== PP_4787 (PhoH family protein) in Pseudomonas putida ==

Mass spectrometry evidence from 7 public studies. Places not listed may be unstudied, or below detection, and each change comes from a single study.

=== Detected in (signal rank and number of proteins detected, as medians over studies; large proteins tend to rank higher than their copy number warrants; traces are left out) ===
- cultured cells; rank 760 of 1800 (7 studies, 490 to 950)

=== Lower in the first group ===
- engineered Pseudomonas putida KT2440 strain 2162 cells | fleQ deletion vs parent strain | 2× (n=4)
- Pseudomonas putida KT2440 engineered strain 2595 | 48 h vs 8 h in tubes | 2.1× (n=3)
- Pseudomonas putida KT2440 isoprenol-producing CRISPRi strains | CRISPRi of PP_0812, PP_0815 vs control strain | 1.9× (n=3)